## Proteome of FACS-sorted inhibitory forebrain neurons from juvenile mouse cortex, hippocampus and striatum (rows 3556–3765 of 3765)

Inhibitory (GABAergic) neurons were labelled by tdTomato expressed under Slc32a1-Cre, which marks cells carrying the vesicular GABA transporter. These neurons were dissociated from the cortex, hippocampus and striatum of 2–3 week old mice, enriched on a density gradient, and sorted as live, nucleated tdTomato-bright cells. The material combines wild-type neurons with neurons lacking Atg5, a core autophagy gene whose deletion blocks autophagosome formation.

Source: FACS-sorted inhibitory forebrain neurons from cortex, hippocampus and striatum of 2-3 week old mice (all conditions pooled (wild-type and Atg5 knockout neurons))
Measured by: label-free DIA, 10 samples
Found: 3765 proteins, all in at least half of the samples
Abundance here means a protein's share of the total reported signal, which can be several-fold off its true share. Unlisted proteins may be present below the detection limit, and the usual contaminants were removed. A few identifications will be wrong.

Mbd1 (Methyl-CpG-binding domain protein 1): 3.2 ppm; Pi4ka (Phosphatidylinositol 4-kinase alpha): 3.2 ppm; Mavs (Mitochondrial antiviral-signaling protein): 3.2 ppm; Rgs7 (Regulator of G-protein signaling 7): 3.2 ppm; Tshz1 (Teashirt homolog 1): 3.2 ppm; Stk3 (Serine/threonine-protein kinase 3): 3.2 ppm; Nbn (Nibrin): 3.1 ppm; Exosc2 (Exosome complex component RRP4): 3.1 ppm; Rasa3 (Ras GTPase-activating protein 3): 3.1 ppm; Cnpy4 (Protein canopy homolog 4): 3.1 ppm; Xpo4 (Exportin-4): 3.1 ppm; Plxna4 (Plexin-A4): 3.1 ppm; Sgip1 (SH3-containing GRB2-like protein 3-interacting protein 1): 3.1 ppm; Znf865 (Zinc finger protein 865): 3.1 ppm; Abcb10 (ATP-binding cassette sub-family B member 10, mitochondrial): 3.1 ppm; Slc38a10 (Solute carrier family 38 member 10): 3.1 ppm; Afg3l1 (Mitochondrial inner membrane m-AAA protease component AFG3L1): 3.1 ppm; Kdm5c (Lysine-specific demethylase 5C): 3.1 ppm; Crabp1 (Cellular retinoic acid-binding protein 1): 3 ppm; Igf2r (Cation-independent mannose-6-phosphate receptor): 3 ppm.
Mtx1 (Metaxin-1): 3 ppm; Slc25a31 (ADP/ATP translocase 4): 3 ppm; Apeh (Acylamino-acid-releasing enzyme): 3 ppm; Caskin1 (Caskin-1): 3 ppm; Zc4h2 (Zinc finger C4H2 domain-containing protein): 3 ppm; Dgcr8 (Microprocessor complex subunit DGCR8): 3 ppm; Ezh2 (Histone-lysine N-methyltransferase EZH2): 3 ppm; Arvcf (Splicing regulator ARVCF): 3 ppm; Trmt1l (tRNA (guanine(27)-N(2))-dimethyltransferase): 3 ppm; Med6 (Mediator of RNA polymerase II transcription subunit 6): 2.9 ppm; Enpp4 (Bis(5'-adenosyl)-triphosphatase enpp4): 2.9 ppm; Mrpl44 (Large ribosomal subunit protein mL44): 2.9 ppm; Dmxl1 (DmX-like protein 1): 2.9 ppm; Ncf4 (Neutrophil cytosol factor 4): 2.9 ppm; Aida (Axin interactor, dorsalization-associated protein): 2.9 ppm; Rps6ka2 (Ribosomal protein S6 kinase alpha-2): 2.9 ppm; Rpl35a (Large ribosomal subunit protein eL33): 2.9 ppm; Grk6 (G protein-coupled receptor kinase 6): 2.9 ppm; Pank4 (4'-phosphopantetheine phosphatase): 2.8 ppm; Fcgr2 (Low affinity immunoglobulin gamma Fc region receptor II): 2.8 ppm.
Crebbp (Histone lysine acetyltransferase CREBBP): 2.8 ppm; Mib1 (E3 ubiquitin-protein ligase MIB1): 2.8 ppm; Cc2d1b (Coiled-coil and C2 domain-containing protein 1B): 2.8 ppm; Hgsnat (Heparan-alpha-glucosaminide N-acetyltransferase): 2.8 ppm; Rpap3 (RNA polymerase II-associated protein 3): 2.8 ppm; Npc1 (NPC intracellular cholesterol transporter 1): 2.8 ppm; Ttc39c (Tetratricopeptide repeat protein 39C): 2.8 ppm; Vasp (Vasodilator-stimulated phosphoprotein): 2.7 ppm; Golph3 (Golgi phosphoprotein 3): 2.7 ppm; Ncaph2 (Condensin-2 complex subunit H2): 2.7 ppm; Prkd3 (Serine/threonine-protein kinase D3): 2.7 ppm; Irs2 (Insulin receptor substrate 2): 2.7 ppm; Kiaa0513 (Uncharacterized protein KIAA0513): 2.7 ppm; Znf32 (Zinc finger protein 32): 2.7 ppm; Rgs12 (Regulator of G-protein signaling 12): 2.7 ppm; Olig1 (Oligodendrocyte transcription factor 1): 2.7 ppm; Cip2a (Protein CIP2A): 2.7 ppm; Unc13a/Unc13b (Protein unc-13 homolog A): 2.7 ppm; Fam234b (Protein FAM234B): 2.7 ppm; Atp6ap2 (Renin receptor): 2.7 ppm.
Gldc (Glycine dehydrogenase (decarboxylating), mitochondrial): 2.6 ppm; Mycbp2 (E3 ubiquitin-protein ligase MYCBP2): 2.6 ppm; Pkp1 (Plakophilin-1): 2.6 ppm; Fxn (Frataxin, mitochondrial): 2.6 ppm; Atp7a (Copper-transporting ATPase 1): 2.6 ppm; Mdm1 (Nuclear protein MDM1): 2.6 ppm; Cpne5 (Copine-5): 2.6 ppm; Htt (Huntingtin): 2.6 ppm; Ykt6 (Synaptobrevin homolog YKT6): 2.6 ppm; Ngdn (Neuroguidin): 2.5 ppm; Nde1/Ndel1 (Nuclear distribution protein nudE homolog 1): 2.5 ppm; Elp6 (Elongator complex protein 6): 2.5 ppm; Tollip (Toll-interacting protein): 2.5 ppm; Casp1 (Caspase-1): 2.5 ppm; Coil (Coilin): 2.5 ppm; Ppfia3 (Liprin-alpha-3): 2.5 ppm; Ptpre (Receptor-type tyrosine-protein phosphatase epsilon): 2.5 ppm; Vav2 (Guanine nucleotide exchange factor VAV2): 2.5 ppm; Rnaseh2a (Ribonuclease H2 subunit A): 2.5 ppm; Tdrd7 (Tudor domain-containing protein 7): 2.5 ppm.
Bach1 (Transcription regulator protein BACH1): 2.5 ppm; Smc6 (Structural maintenance of chromosomes protein 6): 2.4 ppm; Tsc1 (Hamartin): 2.4 ppm; Dapk1 (Death-associated protein kinase 1): 2.4 ppm; Gusb (Beta-glucuronidase): 2.4 ppm; Pde2a (cGMP-dependent 3',5'-cyclic phosphodiesterase): 2.4 ppm; Srpk1 (SRSF protein kinase 1): 2.4 ppm; Prodh (Proline dehydrogenase 1, mitochondrial): 2.4 ppm; Klf3 (Krueppel-like factor 3): 2.4 ppm; Secisbp2l (Selenocysteine insertion sequence-binding protein 2-like): 2.3 ppm; Znf318 (Zinc finger protein 318): 2.3 ppm; Cdc26 (Anaphase-promoting complex subunit CDC26): 2.3 ppm; Chd7 (Chromodomain-helicase-DNA-binding protein 7): 2.3 ppm; Oscp1 (Protein OSCP1): 2.3 ppm; Kdm3a (Lysine-specific demethylase 3A): 2.3 ppm; Erbb4 (Receptor tyrosine-protein kinase erbB-4): 2.3 ppm; Rdh13 (Retinol dehydrogenase 13): 2.3 ppm; Itpr2 (Inositol 1,4,5-trisphosphate-gated calcium channel ITPR2): 2.3 ppm; Tm9sf1 (Transmembrane 9 superfamily member 1): 2.3 ppm; Sox5 (Transcription factor SOX-5): 2.3 ppm.
Acad11 (Acyl-CoA dehydrogenase family member 11): 2.3 ppm; Uhrf1 (E3 ubiquitin-protein ligase UHRF1): 2.3 ppm; Lypla2 (Acyl-protein thioesterase 2): 2.2 ppm; Nop53 (Ribosome biogenesis protein NOP53): 2.2 ppm; Poglut2 (Protein O-glucosyltransferase 2): 2.2 ppm; Psme4 (Proteasome activator complex subunit 4): 2.2 ppm; Taf7 (Transcription initiation factor TFIID subunit 7): 2.2 ppm; Zmym3 (Zinc finger MYM-type protein 3): 2.2 ppm; Fyn/Yes1 (Tyrosine-protein kinase Fyn): 2.2 ppm; Prps2 (Ribose-phosphate pyrophosphokinase 2): 2.2 ppm; Pan3 (PAN2-PAN3 deadenylation complex subunit Pan3): 2.2 ppm; Becn1 (Beclin-1): 2.2 ppm; Chd1 (Chromodomain-helicase-DNA-binding protein 1): 2.2 ppm; Dzip3 (E3 ubiquitin-protein ligase DZIP3): 2.2 ppm; Chd9 (Chromodomain-helicase-DNA-binding protein 9): 2.2 ppm; Cacna2d1 (Voltage-dependent calcium channel subunit alpha-2/delta-1): 2.1 ppm; Gnptab (N-acetylglucosamine-1-phosphotransferase subunits alpha/beta): 2.1 ppm; Rigi (Antiviral innate immune response receptor RIG-I): 2.1 ppm; Tmf1 (TATA element modulatory factor): 2.1 ppm; Astn1 (Astrotactin-1): 2.1 ppm.
Vps13c (Intermembrane lipid transfer protein VPS13C): 2.1 ppm; Bhmt (Betaine--homocysteine S-methyltransferase 1): 2.1 ppm; Ctc1 (CST complex subunit CTC1): 2.1 ppm; Sorcs2 (VPS10 domain-containing receptor SorCS2): 2 ppm; R3hdm2 (R3H domain-containing protein 2): 2 ppm; Scrn2 (Secernin-2): 2 ppm; Ddx50 (ATP-dependent RNA helicase DDX50): 2 ppm; Ano8 (Anoctamin-8): 2 ppm; Cttnbp2 (Cortactin-binding protein 2): 2 ppm; Naa25 (N-alpha-acetyltransferase 25, NatB auxiliary subunit): 2 ppm; Golga1 (Golgin subfamily A member 1): 2 ppm; Ubp1 (Upstream-binding protein 1): 2 ppm; Taco1 (Translational activator of cytochrome c oxidase 1): 2 ppm; Fhip2a (FHF complex subunit HOOK interacting protein 2A): 1.9 ppm; Arfgef2 (Brefeldin A-inhibited guanine nucleotide-exchange protein 2): 1.9 ppm; Man2b2 (Epididymis-specific alpha-mannosidase): 1.9 ppm; Pde1a (Dual specificity calcium/calmodulin-dependent 3',5'-cyclic nucleotide phosphodiesterase 1A): 1.9 ppm; Birc6 (Dual E2 ubiquitin-conjugating enzyme/E3 ubiquitin-protein ligase BIRC6): 1.9 ppm; Msto1 (Protein misato homolog 1): 1.9 ppm; Utp6 (U3 small nucleolar RNA-associated protein 6 homolog): 1.9 ppm.
Camkk2 (Calcium/calmodulin-dependent protein kinase kinase 2): 1.9 ppm; Ttc19 (Tetratricopeptide repeat protein 19, mitochondrial): 1.9 ppm; Entpd2 (Ectonucleoside triphosphate diphosphohydrolase 2): 1.9 ppm; Cnksr2 (Connector enhancer of kinase suppressor of ras 2): 1.9 ppm; Pou2f2 (POU domain, class 2, transcription factor 2): 1.9 ppm; Casp8 (Caspase-8): 1.9 ppm; Akt3 (RAC-gamma serine/threonine-protein kinase): 1.8 ppm; Nelfcd (Negative elongation factor D): 1.8 ppm; Kdm4b (Lysine-specific demethylase 4B): 1.8 ppm; Isg20l2 (Interferon-stimulated 20 kDa exonuclease-like 2): 1.8 ppm; Ralgps1 (Ras-specific guanine nucleotide-releasing factor RalGPS1): 1.8 ppm; Heatr5b (HEAT repeat-containing protein 5B): 1.7 ppm; Mlh1 (DNA mismatch repair protein Mlh1): 1.7 ppm; Gpld1 (Phosphatidylinositol-glycan-specific phospholipase D): 1.7 ppm; Rbm19 (Probable RNA-binding protein 19): 1.6 ppm; Pcnt (Pericentrin): 1.6 ppm; Rif1 (Telomere-associated protein RIF1): 1.6 ppm; Tcp11l1 (T-complex protein 11-like protein 1): 1.6 ppm; Irf5 (Interferon regulatory factor 5): 1.6 ppm; Urb1 (Nucleolar pre-ribosomal-associated protein 1): 1.6 ppm.
Rybp (RING1 and YY1-binding protein): 1.6 ppm; Plin3 (Perilipin-3): 1.6 ppm; Babam1 (BRISC and BRCA1-A complex member 1): 1.6 ppm; Rmnd1 (Required for meiotic nuclear division protein 1 homolog): 1.6 ppm; Gprasp1 (G-protein coupled receptor-associated sorting protein 1): 1.6 ppm; Pter (N-acetyltaurine hydrolase): 1.5 ppm; Gtf2h4 (General transcription factor IIH subunit 4): 1.5 ppm; Zzef1 (Zinc finger ZZ-type and EF-hand domain-containing protein 1): 1.5 ppm; Dab2 (Disabled homolog 2): 1.5 ppm; Lgals9 (Galectin-9): 1.4 ppm; Camk1d (Calcium/calmodulin-dependent protein kinase type 1D): 1.4 ppm; Mtpap (Poly(A) RNA polymerase, mitochondrial): 1.4 ppm; Cep170b (Centrosomal protein of 170 kDa protein B): 1.4 ppm; Irgm1 (Immunity-related GTPase family M protein 1): 1.4 ppm; Utp25 (U3 small nucleolar RNA-associated protein 25 homolog): 1.4 ppm; P2ry13 (P2Y purinoceptor 13): 1.4 ppm; Znrd2 (Protein ZNRD2): 1.3 ppm; Dab2ip (Disabled homolog 2-interacting protein): 1.3 ppm; Tpx2 (Targeting protein for Xklp2): 1.3 ppm; Rmc1 (Regulator of MON1-CCZ1 complex): 1.3 ppm.
Scamp2 (Secretory carrier-associated membrane protein 2): 1.3 ppm; Ophn1 (Oligophrenin-1): 1.3 ppm; Tbxas1 (Thromboxane-A synthase): 1.3 ppm; Kansl2 (KAT8 regulatory NSL complex subunit 2): 1.3 ppm; Lgi3 (Leucine-rich repeat LGI family member 3): 1.2 ppm; Noc3l (Nucleolar complex protein 3 homolog): 1.2 ppm; Ap4e1 (AP-4 complex subunit epsilon-1): 1.1 ppm; Tapbp (Tapasin): 1.1 ppm; Cdca7l (Cell division cycle-associated 7-like protein): 1.1 ppm; Usp29 (Ubiquitin carboxyl-terminal hydrolase 29): 1.1 ppm; Ints8 (Integrator complex subunit 8): 1.1 ppm; Ddx24 (ATP-dependent RNA helicase DDX24): 1.1 ppm; Ascc1 (Activating signal cointegrator 1 complex subunit 1): 1.1 ppm; Katnal1 (Katanin p60 ATPase-containing subunit A-like 1): 1.1 ppm; Ddx59 (Probable ATP-dependent RNA helicase DDX59): 1 ppm; Skap2 (Src kinase-associated phosphoprotein 2): 1 ppm; Cep120 (Centrosomal protein of 120 kDa): 0.99 ppm; Dnajb14 (DnaJ homolog subfamily B member 14): 0.98 ppm; Epc2 (Enhancer of polycomb homolog 2): 0.97 ppm; Pcgf1 (Polycomb group RING finger protein 1): 0.96 ppm.
Snx30 (Sorting nexin-30): 0.96 ppm; Brap (BRCA1-associated protein): 0.96 ppm; Dtnb/Dtna (Dystrobrevin beta): 0.91 ppm; Zscan26 (Zinc finger and SCAN domain-containing protein 26): 0.86 ppm; Haus5 (HAUS augmin-like complex subunit 5): 0.81 ppm; Cog2 (Conserved oligomeric Golgi complex subunit 2): 0.79 ppm; Wnk2 (Serine/threonine-protein kinase WNK2): 0.76 ppm; Nop14 (Nucleolar protein 14): 0.73 ppm; Jmjd6 (Bifunctional arginine demethylase and lysyl-hydroxylase JMJD6): 0.71 ppm; Cenpp (Centromere protein P): 0.69 ppm.